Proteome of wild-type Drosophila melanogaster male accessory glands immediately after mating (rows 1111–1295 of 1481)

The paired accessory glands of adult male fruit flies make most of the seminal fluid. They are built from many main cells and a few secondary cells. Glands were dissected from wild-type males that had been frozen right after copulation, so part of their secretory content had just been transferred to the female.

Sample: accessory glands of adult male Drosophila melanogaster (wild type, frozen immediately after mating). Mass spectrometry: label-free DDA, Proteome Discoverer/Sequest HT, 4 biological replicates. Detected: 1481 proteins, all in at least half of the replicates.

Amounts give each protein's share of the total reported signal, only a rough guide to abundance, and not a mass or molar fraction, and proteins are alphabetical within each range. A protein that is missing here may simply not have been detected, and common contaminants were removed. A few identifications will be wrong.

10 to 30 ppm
  Ahcy Adenosylhomocysteinase
  Alg9 Alpha-1,2-mannosyltransferase Alg9
  alpha-PheRS Phenylalanine--tRNA ligase alpha subunit
  ben Ubiquitin-conjugating enzyme E2 N
  Cand1 Cullin-associated and neddylation-dissociated 1, isoform B
  cass Apoptosis inhibitor 5 homolog
  Cdk12 Cyclin-dependent kinase 12
  CG1041 Carnitine O-Acetyl-Transferase, isoform B
  CG11334 Methylthioribose-1-phosphate isomerase
  CG12279 Sulfurtransferase
  CG1307 Aminoacyl-tRNA hydrolase
  CG1518 Dolichyl-diphosphooligosaccharide--protein glycotransferase
  CG1597 Glucosidase 1, isoform B
  CG1598 ATPase ASNA1 homolog
  CG16758 Purine nucleoside phosphorylase
  CG18180 Peptidase S1 domain-containing protein
  CG30000 Glutathione S transferase T1
  CG31086 Uncharacterized protein, isoform A
  CG31515 BPTI/Kunitz inhibitor domain-containing protein
  CG3590 Adenylosuccinate lyase
  CG43111 Seminal fluid protein
  CG43145 BPTI/Kunitz inhibitor domain-containing protein
  CG4332 Cleft lip and palate transmembrane protein 1-like protein
  CG4753 1-Acylglycerol-3-phosphate O-acyltransferase 4, isoform A
  CG4991 Uncharacterized protein, isoform D
  CG5021 Golgi apparatus membrane protein TVP23 homolog
  CG5171 Trehalose 6-phosphate phosphatase
  CG6950 Cysteine-S-conjugate beta-lyase 2
  CG7872 DnaJ homolog subfamily C member 25 homolog
  CG8628 Acyl-CoA binding protein 3, isoform A
  CkIIbeta Casein kinase II subunit beta
  Cog4 Conserved oligomeric Golgi complex subunit 4
  Cog7 Conserved oligomeric Golgi complex subunit 7
  crim UPAR/Ly6 domain-containing protein crim
  CT9987 GH07301p
  Cyp6a13 Probable cytochrome P450 6a13
  Dcp1 Decapping protein 1, isoform A
  Dif Dorsal-related immunity factor, isoform C
  Dmel\CG12171 RE01652p
  Dmel\CG9706 FI21241p1
  Dmel\CG9896 RE45066p
  eIF1 Eukaryotic translation initiation factor eIF1
  eRF1 Eukaryotic peptide chain release factor subunit 1
  Flo-2 Flotillin 2, isoform G
  Fpps Farnesyl pyrophosphate synthase
  GCC185 FI04457p
  Gld Glucose dehydrogenase [FAD, quinone]
  Gmap Golgi microtubule-associated protein, isoform A
  GXIVsPLA2 GXIVsPLA2, isoform A
  Idgf4 Imaginal disc growth factor 4, isoform C
  mon2 Protein MON2 homolog
  msk D-Importin 7/RanBP7
  Nat1 N(Alpha)-acetyltransferase 15/16, isoform A
  Ncc69 Sodium chloride cotransporter 69, isoform E
  NimB5 IP09831p
  nocte No circadian temperature entrainment, isoform D
  Npc1a Niemann-Pick type C-1a, isoform A
  Nup50 Nuclear pore complex protein Nup50
  Pgant8 Polypeptide N-acetylgalactosaminyltransferase 8
  Prp19 PRP19/PSO4 homolog
  pst GH06117p
  QIL1 MICOS complex subunit MIC13 homolog QIL1
  qkr58E-2 Quaking related 58E-2, isoform A
  Rab10 LD39986p
  Rab5 Ras-related protein Rab5
  RanGAP Ran GTPase-activating protein
  REG LD45860p
  rg Rugose, isoform P
  scrib Scribble, isoform O
  shep Protein alan shepard
  Spn28Da Serpin 28Da
  Spn88Ea Serine protease inhibitor 88Ea
  Srlp LP03547p
  Syx7 LD23667p
  Tbp-1 26S proteasome regulatory complex subunit p50
  Tom70 FI03495p
  ttm50 Mitochondrial import inner membrane translocase subunit TIM50
  yip7 Machete
  Zw10 Centromere/kinetochore protein zw10

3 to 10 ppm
  1A3 RE43539p
  Acsf2 Medium-chain acyl-CoA ligase ACSF2, mitochondrial
  AhcyL1 Adenosylhomocysteinase-like 1
  AP-1gamma AP-1 complex subunit gamma
  Arf4 ADP ribosylation factor 4
  Ars2 Serrate RNA effector molecule homolog
  Aut1 Autophagy-related protein 3
  BAG2 RE70822p
  blot Bloated tubules, isoform B
  c12.2 C12.2, isoform A
  Caf1-55 Chromatin assembly factor 1 p55 subunit
  CanA-14F Serine/threonine-protein phosphatase 2B catalytic subunit 3
  Capr Caprin homolog
  CG10417 Probable protein phosphatase CG10417
  CG10527 Farnesoic acid O-methyl transferase domain-containing protein
  CG10638 Uncharacterized protein, isoform A
  CG10777 RNA helicase
  CG11007 Thioredoxin-related transmembrane protein 2 homolog
  CG11664 EG:BACR7A4.3 protein
  CG11779 Mitochondrial import inner membrane translocase subunit TIM44
  CG14893 Fatty acyl-CoA reductase
  CG17271 Uncharacterized protein, isoform A
  CG18624 Complex I-MNLL
  CG2983 N-acetylgalactosaminide beta-1,3-galactosyltransferase
  CG30104 Ecto-5'-nucleotidase 2, isoform A
  CG30122 Uncharacterized protein, isoform C
  CG31105 Pickpocket 22, isoform B
  CG31373 Peptide deformylase
  CG32201 Procollagen-proline 4-dioxygenase
  CG3662 Integral membrane protein 2
  CG3760
  CG42321 Phospholipid-transporting ATPase
  CG4271 Peptidase S1 domain-containing protein
  CG4552 TBC1 domain family member 23
  CG4764 Vacuolar protein sorting-associated protein 29
  CG4802 S-methyl-5'-thioadenosine phosphorylase
  CG7375 Ubiquitin conjugating enzyme E2M, isoform B
  CG8289 Uncharacterized protein, isoform B
  CG9953 Serine protease K12H4.7
  chp Chaoptin, isoform C
  Cog6 Conserved oligomeric Golgi complex subunit 6
  coro Coronin
  Cyp4e2 Cytochrome P450-4e2, isoform B
  Dek Dek, isoform B
  Der-2 Derlin
  Dmel\CG10514 LP23833p
  Dmel\CG10907 Spliceosome-associated protein CWC27 homolog
  Dmel\CG2004 LD10016p
  Dmel\CG43235 MIP05965p
  Dmel\CG4815 IP10137p
  Dmel\CG5787 LD23647p
  Dmel\CG9498 FI04444p
  Drp1 Dynamin-1-like protein
  Elongin-C Elongin-C
  Faf Fas-associated factor 2, isoform A
  Fitm2 Acyl-coenzyme A diphosphatase FITM2
  FOHSDR GH01837p
  fon Fondue, isoform D
  Gmppa Mannose-1-phosphate guanylyltransferase regulatory subunit alpha
  Gpo-1 Glycerol-3-phosphate dehydrogenase
  Grx3 LD40224p
  GstE6 Glutathione S transferase E6
  GstT4 GH16740p
  HIP Hsc70-interacting protein 1
  Hrb87F Heterogeneous nuclear ribonucleoprotein 87F
  Hsp23 Heat shock protein 23, isoform B
  indra Zinc finger protein indra
  Inos Inositol-3-phosphate synthase
  Klc Kinesin light chain
  lectin-21Cb Lectin-21Cb
  Lerp Lysosomal enzyme receptor protein, isoform E
  lqfR GH02671p
  me31B ATP-dependent RNA helicase me31b
  Mhcl Myosin heavy chain-like, isoform B
  Mi-2 Mi-2, isoform D
  NLaz Neural lazarillo, isoform A
  NO66 Bifunctional lysine-specific demethylase and histidyl-hydroxylase NO66
  Ns1 Guanine nucleotide-binding protein-like 3 homolog
  Obp22a Odorant binding protein b
  Obp56g Odorant-binding protein 56g
  par-1 Par-1, isoform L
  Pfas Phosphoribosylformylglycinamidine synthase
  Pfrx 6-phosphofructo-2-kinase
  Pgls Probable 6-phosphogluconolactonase
  Pka-R1 Protein kinase, cAMP-dependent, regulatory subunit type 1, isoform Z
  PPO2 Phenoloxidase 2
  Prx3 Thioredoxin-dependent peroxide reductase, mitochondrial
  ps RNA-binding protein Pasilla
  r Aspartate carbamoyltransferase
  rept RuvB-like helicase
  Roe1 GrpE protein homolog, mitochondrial
  Rpb5 RPB5 homolog
  Rpn7 26S proteasome non-ATPase regulatory subunit 6
  Rs1 RNA helicase
  rush Pleckstrin homology domain-containing family F member 1 homolog
  Sccpdh1 AT14148p
  Snap29 LD03592p
  Snx1 FI18122p1
  Ssadh Succinate-semialdehyde dehydrogenase
  Su(var)205 Heterochromatin protein 1
  TFAM Mitochondrial transcription factor A, isoform B
  Tg protein-glutamine gamma-glutamyltransferase
  tral Trailer hitch, isoform D
  Ugt86Da Glucuronosyltransferase
  Vps60 Charged multivesicular body protein 5
  Wbp2 GM01318p